# RPS8 (40S ribosomal protein S8) in Felis catus

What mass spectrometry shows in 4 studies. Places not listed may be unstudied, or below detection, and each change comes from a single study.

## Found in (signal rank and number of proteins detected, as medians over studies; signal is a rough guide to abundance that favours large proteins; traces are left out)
- connective tissue; rank 280 of 1800 (1 study)
- oocytes; rank 470 of 3200 (1 study)
- skeletal muscle; rank 450 of 2100 (1 study)
- renal cortex; rank 640 of 2600 (1 study)
- renal medulla; rank 790 of 2400 (1 study)
- blood serum; rank 820 of 1600 (1 study)